Protein CMSS1 (CMSS1), Homo sapiens [Q9BQ75] (entries 1 to 257 of 514)

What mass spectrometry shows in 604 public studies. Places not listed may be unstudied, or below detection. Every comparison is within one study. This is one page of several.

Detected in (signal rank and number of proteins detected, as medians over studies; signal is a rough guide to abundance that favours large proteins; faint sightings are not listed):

low-grade serous ovarian cancer cells: rank 700 of 3400 (1 study)
BLM cells: rank 1100 of 7700 (1 study)
imBMEP-A cells: rank 770 of 3500 (1 study)
K029A cells: rank 1100 of 6600 (1 study)
triple-negative breast cancer cells: rank 690 of 2300 (1 study)
H1944 cells: rank 750 of 2700 (1 study)
gastric cancer cell lines: rank 1300 of 7500 (1 study)
D283 Med cells: rank 1600 of 9600 (1 study)
HD-MB03 cells: rank 1100 of 4300 (2 studies, 990 to 1200)
SK-N-BE(2) cells: rank 1400 of 6600 (2 studies, 1400 to 1500)
PEO1 cells: rank 1400 of 6300 (1 study)
143B cells: rank 1200 of 4500 (1 study)
hematopoietic stem cells: rank 1100 of 3500 (1 study)
HaCaT cells (Homo sapiens with Human alphaherpesvirus 1): rank 1400 of 5800 (1 study)
NCI-H23 cells: rank 1500 of 6100 (2 studies, 1000 to 2000)
SK-N-BE(2) cells (Homo sapiens with Human alphaherpesvirus 3): rank 1500 of 5600 (1 study)
JeKo-1 cells: rank 1500 of 5500 (1 study)
SK-MEL-147 cells: rank 1800 of 8000 (1 study)
neuroblastoma cells: rank 1200 of 3800 (1 study)
lymphoma cell lines: rank 1900 of 9100 (1 study)
SNU-C5 cells (Homo sapiens with Escherichia coli): rank 1900 of 9100 (1 study)
QBI-293 cells: rank 1700 of 7000 (1 study)
KCNR cells: rank 1900 of 8700 (1 study)
RPMI-8226 cells: rank 1600 of 6200 (2 studies, 1400 to 1800)
MelJuSo cells: rank 1500 of 5000 (2 studies, 1300 to 1700)
OV231 cells: rank 1800 of 7200 (1 study)
A431 cells: rank 1700 of 6200 (4 studies, 860 to 2100)
iPSC-derived midbrain progenitor cells: rank 1700 of 6700 (1 study)
ERα-CALUX cells: rank 1500 of 4700 (1 study)
Huh7 cells (Homo sapiens with SARS coronavirus): rank 1700 of 6500 (1 study)
H460 cells: rank 1500 of 4800 (2 studies, 1400 to 1700)
SNU-C5 cells: rank 2000 of 8000 (1 study)
NCI-H1975 cells: rank 1900 of 7900 (1 study)
LM2 cells: rank 1900 of 7400 (1 study)
SK-N-BE(2)-C cells: rank 1500 of 4700 (1 study)
PSN1 cells: rank 2100 of 8900 (1 study)
CD4+ T cells: rank 2000 of 7700 (1 study)
IMR-90 cells: rank 2000 of 7500 (1 study)
MEL202 R625G-DEG cells: rank 2100 of 7900 (1 study)
Kasumi-1 cells: rank 1700 of 5200 (2 studies, 1200 to 2200)
LPS141 cells: rank 1900 of 6600 (1 study)
H1975 cells: rank 1300 of 3000 (1 study)
embryonic stem cells: rank 2000 of 7100 (6 studies, 1600 to 3300)
293T cells (Homo sapiens with Severe acute respiratory syndrome coronavirus 2): rank 2100 of 7600 (1 study)
KGN cells: rank 1400 of 3500 (1 study)
MAST109 cells: rank 2300 of 8700 (1 study)
U1 cells (Homo sapiens with Human immunodeficiency virus 1): rank 2000 of 6400 (1 study)
ME-1 cells: rank 1900 of 5800 (1 study)
KM12C cells: rank 2100 of 6800 (1 study)
KYSE-270 cells: rank 2300 of 8300 (1 study)
Merkel cell carcinoma xenograft tumor (Homo sapiens with Mus musculus): rank 2600 of 11000 (1 study)
A549 cells (Homo sapiens with Human adenovirus C serotype 5): rank 1900 of 5600 (1 study)
prostate cancer cells: rank 2400 of 8400 (2 studies, 2000 to 2700)
ES-2 cells: rank 1800 of 4800 (1 study)
Jurkat cells: rank 2100 of 6700 (12 studies, middle half 1800 to 2600)
AMO-1 cells: rank 1600 of 3900 (2 studies, 1400 to 1900)
SK-MEL-2 cells: rank 2100 of 6600 (1 study)
osteosarcoma cells: rank 2200 of 7100 (1 study)
DLD-1 cells: rank 2300 of 7800 (4 studies, 1600 to 3700)
U2OS cells: rank 1900 of 5000 (17 studies, middle half 1600 to 2100)
Mast97 cells: rank 2500 of 8700 (1 study)
Huh7 cells (Homo sapiens with MERS coronavirus): rank 2200 of 6900 (1 study)
cultured cancer cells: rank 2500 of 8300 (1 study)
BE(2)-C cells: rank 2000 of 5400 (2 studies, 1700 to 2300)
cancer cell lines: rank 2300 of 6900 (2 studies, 2200 to 2400)
HEL92.1.7 cells: rank 2100 of 5800 (1 study)
glioblastoma cells: rank 2300 of 7200 (3 studies, 2100 to 6800)
MIA PaCa-2 cells: rank 2100 of 6100 (9 studies, middle half 1900 to 2400)
OVCAR-3 cells: rank 2600 of 8700 (2 studies, 2200 to 2900)
LNCaP cells: rank 2200 of 6600 (3 studies, 2100 to 3700)
WM239A cells: rank 2400 of 7200 (1 study)
NCI-H660 cells: rank 2700 of 9500 (1 study)
SW620 cells: rank 2300 of 6800 (3 studies, 1900 to 2700)
HEL cells: rank 2100 of 5500 (1 study)
LUHMES cells: rank 1900 of 4700 (2 studies, 1900 to 2000)
A549 cells (Homo sapiens with Influenza A virus): rank 2400 of 7100 (4 studies, 1600 to 3500)
HUVEC: rank 2600 of 8500 (3 studies, 2300 to 4700)
KM12 cells: rank 2100 of 5500 (2 studies, 1700 to 2500)
Ramos cells: rank 1900 of 4500 (3 studies, 1900 to 2600)
PLB-985 cells: rank 2200 of 5900 (1 study)
giant cell tumor of bone cells: rank 2400 of 7000 (1 study)
293T cells: rank 2100 of 5400 (2 studies)
KM12SM cells: rank 2400 of 6700 (1 study)
HEK293 cells: rank 2400 of 7100 (32 studies, middle half 2100 to 3200)
T2 cells: rank 2000 of 4700 (1 study)
fibroblasts (Homo sapiens with human cytomegalovirus): rank 2400 of 6600 (1 study)
EA.hy926 cells: rank 2600 of 7900 (2 studies, 2500 to 2700)
A673 cells: rank 2300 of 5900 (2 studies, 1400 to 3100)
U-87 MG cells: rank 2600 of 7900 (2 studies, 2200 to 3000)
OCI-AML3 cells: rank 1900 of 4300 (3 studies, 1400 to 3200)
NB4 cells: rank 2300 of 6000 (1 study)
MM.1S cells: rank 2200 of 5600 (8 studies, middle half 2000 to 2700)
iPSC-derived cardiac cells: rank 2500 of 6800 (1 study)
OMM2.5 cells: rank 1700 of 3400 (1 study)
diffuse intrinsic pontine glioma cells: rank 1500 of 2600 (1 study)
OV81.2 cells: rank 2600 of 7200 (1 study)
induced neurons: rank 2600 of 7600 (3 studies, 1700 to 4200)
LP-1 cells: rank 2700 of 8100 (1 study)
induced pluripotent stem cells: rank 2700 of 7700 (12 studies, middle half 2300 to 3000)
KMS-34 cells: rank 2100 of 4700 (1 study)
Panc-1 cells: rank 2600 of 7200 (4 studies, 2000 to 3100)
colon cancer cells: rank 2400 of 6100 (1 study)
HCT116 cells: rank 2500 of 6500 (20 studies, middle half 2100 to 2800)
MEG-01 cells: rank 2600 of 7300 (2 studies, 2400 to 2800)
RD cells (Homo sapiens with Enterovirus A71): rank 1600 of 2600 (1 study)
neural progenitor cells: rank 2600 of 7300 (3 studies, 870 to 2700)
SKM-1 cells: rank 2400 of 6000 (1 study)
SU.86.86 cells: rank 2800 of 7900 (1 study)
OMM2.3 cells: rank 1800 of 3300 (1 study)
neural stem cells: rank 2800 of 8400 (2 studies, 2400 to 3300)
HL-60 cells: rank 2300 of 5500 (4 studies, 940 to 3800)
iPSC-derived neurons: rank 2700 of 7500 (4 studies, 2100 to 5300)
iPSC-derived dopaminergic neurons: rank 2900 of 8800 (1 study)
HEK293T cells: rank 2400 of 5800 (35 studies, middle half 2000 to 2700)
iPSC-derived cardiomyocytes: rank 2900 of 8600 (2 studies, 2800 to 3000)
pancreatic cancer cells: rank 2500 of 6300 (3 studies, 1200 to 2700)
HT-29 cells: rank 2700 of 7500 (5 studies, 1300 to 3600)
patient-derived glioblastoma cells: rank 2000 of 4100 (1 study)
HaCaT cells: rank 2900 of 8400 (3 studies, 1300 to 3600)
A375 cells: rank 2500 of 6000 (13 studies, middle half 2100 to 3000)
SW480 cells: rank 2600 of 6900 (7 studies, 2000 to 4000)
SUM159PT cells: rank 2400 of 5600 (5 studies, 1700 to 3400)
THP-1 macrophages (Homo sapiens with Vaccinia virus): rank 2700 of 7200 (1 study)
RS4;11 cells: rank 2500 of 5800 (1 study)
MOLT-4 cells: rank 2400 of 5600 (2 studies, 2100 to 2700)
prostate tumor orthograft (Homo sapiens with Mus musculus): rank 1800 of 3000 (1 study)
bone marrow plasma cells: rank 2500 of 5900 (1 study)
KG-1a cells: rank 2500 of 6000 (1 study)
SF188 cells: rank 1700 of 2800 (1 study)
GAMG cells: rank 2800 of 7400 (1 study)
A375R cells: rank 2500 of 5600 (1 study)
SupT1 cells: rank 1600 of 2300 (1 study)
HK-2 cells (Homo sapiens with Severe acute respiratory syndrome coronavirus 2): rank 2200 of 4300 (1 study)
T-ALL cells: rank 2800 of 7500 (1 study)
SH-SY5Y cells: rank 2800 of 7500 (11 studies, middle half 2200 to 3200)
Huh7 xenograft tumor (Homo sapiens with Mus musculus): rank 2200 of 4400 (1 study)
SCC-25 cells: rank 1900 of 3300 (1 study)
PC-3 cells: rank 2700 of 6400 (9 studies, middle half 2300 to 2700)
Expi293F cells: rank 1900 of 3400 (1 study)
SW48 cells: rank 1900 of 3400 (1 study)
umbilical vein endothelial cells: rank 2400 of 5400 (3 studies, 1900 to 3900)
SKOV3-IP1 cells: rank 2700 of 6300 (1 study)
HAP1 cells: rank 2800 of 7100 (11 studies, middle half 2000 to 3200)
SK-BR-3 cells: rank 2500 of 5700 (2 studies, 2200 to 2900)
DAOY cells: rank 2800 of 7000 (1 study)
SK-MEL-28 cells: rank 2800 of 7000 (2 studies, 1500 to 4100)
JHOC-5 cells: rank 2800 of 6900 (2 studies, 2700 to 2900)
MDA-MB-231-LM2 cells: rank 2500 of 5600 (1 study)
HEK293T cells (Homo sapiens with Severe acute respiratory syndrome coronavirus 2): rank 2500 of 5200 (1 study)
RKO cells: rank 2800 of 7000 (5 studies, 1800 to 4800)
HT-1080 cells: rank 2800 of 6600 (4 studies, 610 to 3100)
Huh7 cells: rank 2900 of 7500 (8 studies, middle half 2500 to 3400)
SW1463 cells: rank 3200 of 8600 (1 study)
OPM-2 cells: rank 3100 of 8100 (1 study)
SW1990 cells: rank 2900 of 7000 (1 study)
KG-1 cells: rank 2700 of 6000 (1 study)
MOLM-13 cells: rank 2600 of 5800 (3 studies, 940 to 3500)
OCI-Ly1 cells: rank 3100 of 7900 (1 study)
K562 cells: rank 2900 of 6900 (17 studies, middle half 2800 to 3200)
GSC456 glioblastoma stem cells: rank 2900 of 7000 (1 study)
RC-K8 cells: rank 3100 of 7800 (1 study)
A549 cells (Homo sapiens with Influenza B virus): rank 2500 of 5300 (1 study)
UM-UC-3 cells: rank 2500 of 5200 (1 study)
Huh7 cells (Homo sapiens with Severe acute respiratory syndrome coronavirus 2): rank 2700 of 5900 (2 studies)
HUVEC-CS cells: rank 2700 of 5900 (1 study)
MCF-7 cells: rank 3000 of 7200 (13 studies, middle half 2600 to 3200)
PNT1A cells: rank 2600 of 5300 (1 study)
OECM-1 cells: rank 2900 of 6700 (1 study)
RD cells: rank 3100 of 7700 (2 studies, 2800 to 3500)
mobilized peripheral blood CD34+ cells: rank 3300 of 8300 (1 study)
SIG-M5 cells: rank 2700 of 5800 (1 study)
Caco-2 cells (Homo sapiens with Severe acute respiratory syndrome coronavirus 2): rank 2800 of 6100 (2 studies, 2500 to 3100)
NALM-6 cells: rank 3300 of 8100 (1 study)
pluripotent stem cells: rank 2700 of 5600 (1 study)
neurons: rank 2800 of 5800 (1 study)
Caco-2 cells: rank 3100 of 7100 (2 studies, 2500 to 3700)
EBC-1 cells: rank 3100 of 7100 (1 study)
Hs 578T cells: rank 2800 of 5600 (2 studies, 2300 to 3200)
THP-1 macrophages: rank 2900 of 6300 (2 studies, 2600 to 3200)
OCI-AML2 cells: rank 2700 of 5200 (2 studies, 2200 to 3200)
MKL-1 cells (Homo sapiens with Merkel cell polyomavirus): rank 2300 of 3900 (1 study)
leukemic stem/progenitor cells: rank 3300 of 7800 (1 study)
MDA-MB-231 cells: rank 2800 of 5700 (17 studies, middle half 2200 to 3500)
ovarian clear cell carcinoma cells: rank 2900 of 6100 (1 study)
PL-21 cells: rank 2800 of 5700 (1 study)
LS180 cells: rank 3900 of 11000 (1 study)
TIG-3 cells: rank 3100 of 6700 (1 study)
trophectoderm-like cells: rank 3500 of 8600 (1 study)
double-positive cells: rank 2900 of 5800 (1 study)
iPS cells: rank 3200 of 7100 (2 studies, 2900 to 3400)
MV4-11 cells: rank 3100 of 6700 (4 studies, 1400 to 3400)
Calu-3 cells: rank 3200 of 7400 (2 studies, 2400 to 4100)
OCI-AML5 cells: rank 2900 of 5900 (1 study)
LS1034 cells: rank 3400 of 7900 (1 study)
cervical squamous cell carcinoma cells: rank 3000 of 6300 (1 study)
SK-HEP-1 cells: rank 2300 of 3600 (1 study)
foreskin fibroblasts: rank 2700 of 5100 (2 studies, 1100 to 4300)
bone marrow mesenchymal stem cells: rank 3200 of 7100 (1 study)
LNCaP AI cells: rank 3100 of 6700 (1 study)
fibroblasts: rank 3300 of 7500 (2 studies, 2400 to 4200)
KM12L4a cells: rank 2900 of 5600 (1 study)
SCC13 cells: rank 2500 of 4400 (1 study)
UT-7 cells: rank 3000 of 5900 (1 study)
glioma stem cells: rank 3600 of 8500 (2 studies, 3300 to 3800)
1321N1 cells: rank 4000 of 11000 (1 study)
H9 embryonic stem cells: rank 2600 of 4600 (1 study)
451Lu cells: rank 2400 of 4000 (1 study)
A431/CCKBR cells: rank 2300 of 3500 (1 study)
JSQ-3 cells: rank 2200 of 3300 (1 study)
THP-1 cells: rank 3000 of 6000 (9 studies, middle half 2900 to 3200)
head and neck squamous cell carcinoma tumor: rank 3800 of 9200 (1 study)
AsPC-1 cells: rank 3200 of 6700 (1 study)
H4 neuroglioma cells: rank 2300 of 3500 (1 study)
NCI-H2030 cells: rank 2900 of 5600 (2 studies, 2800 to 3100)
MM6 cells: rank 3000 of 5900 (1 study)
HEK293 Flp-In cells: rank 3600 of 8400 (1 study)
MCF10A cells: rank 3300 of 6800 (4 studies, 2000 to 4000)
HepG2 cells: rank 3500 of 7800 (12 studies, middle half 2700 to 3700)
SK-OV-3 cells: rank 2800 of 4900 (2 studies, 2400 to 3200)
Ishikawa cells: rank 2500 of 3900 (1 study)
H441 cells: rank 3500 of 7700 (2 studies, 3100 to 3900)
MUTZ-3 cells: rank 2600 of 4200 (1 study)
HCT-15 cells: rank 2900 of 5400 (1 study)
T-REx-293 cells: rank 3400 of 7100 (2 studies, 2600 to 4100)
Flp-In 293 cells: rank 3500 of 7700 (1 study)
SD-1 cells: rank 3000 of 5700 (1 study)
U937 cells: rank 2900 of 5400 (6 studies, 1600 to 3100)
Ewing sarcoma xenograft tumors (Homo sapiens with Mus musculus): rank 3000 of 5600 (1 study)
MD55A3 cells: rank 3500 of 7700 (1 study)
RPTEC/TERT1 cells: rank 2600 of 4000 (1 study)
HFFF-TERT fibroblasts (Homo sapiens with Vaccinia virus): rank 3100 of 5800 (1 study)
NIH:OVCAR-3 cells: rank 2800 of 4900 (1 study)
embryoid bodies: rank 3400 of 7200 (1 study)
A549 cells: rank 3400 of 6900 (19 studies, middle half 2600 to 3800)
CD34+ hematopoietic stem/progenitor cells: rank 3400 of 7000 (1 study)
WaGa cells (Homo sapiens with Merkel cell polyomavirus): rank 2600 of 4000 (1 study)
RH36 cells: rank 2700 of 4300 (1 study)
EOL-1 cells: rank 3100 of 5900 (1 study)
breast tumor: rank 2800 of 4600 (1 study)
TEX cells: rank 3400 of 6800 (1 study)
HLE-B3 cells: rank 2800 of 4600 (1 study)
Flp-In T-REx 293 cells: rank 3800 of 8300 (1 study)
HCCLM3 cells: rank 3200 of 5800 (1 study)
SW480 and SW620 cells: rank 2500 of 3700 (1 study)
CD4+ CAR-T cells: rank 3000 of 5100 (1 study)
telencephalic organoids: rank 3200 of 5900 (1 study)
naive T cells: rank 3100 of 5400 (1 study)
HFFF-TERT fibroblasts: rank 3200 of 5700 (1 study)
T cells: rank 2900 of 4700 (2 studies, 2400 to 3300)
ML-2 cells: rank 3200 of 5800 (1 study)
SaOS-2 cells: rank 3100 of 5400 (2 studies, 2600 to 3600)
ChiPS4 cells: rank 2600 of 3900 (1 study)
SET-2 cells: rank 3200 of 5900 (1 study)
HEK293A cells: rank 2800 of 4400 (1 study)
aortic smooth muscle cells: rank 3100 of 5300 (1 study)
lung adenocarcinoma cells: rank 3600 of 7100 (2 studies, 2000 to 5300)
breast: rank 3300 of 5900 (1 study)